tubulin beta-1 chain-like (XP_001231210.4) in Gallus gallus

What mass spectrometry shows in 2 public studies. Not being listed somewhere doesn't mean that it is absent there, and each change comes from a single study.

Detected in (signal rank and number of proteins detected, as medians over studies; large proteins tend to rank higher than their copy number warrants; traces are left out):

• DF-1 cells (Gallus gallus with Infectious bursal disease virus)  no. 100 of 2900 (1 study)
• DF-1 cells  no. 100 of 2800 (1 study)
• egg tooth  no. 750 of 1400 (1 study)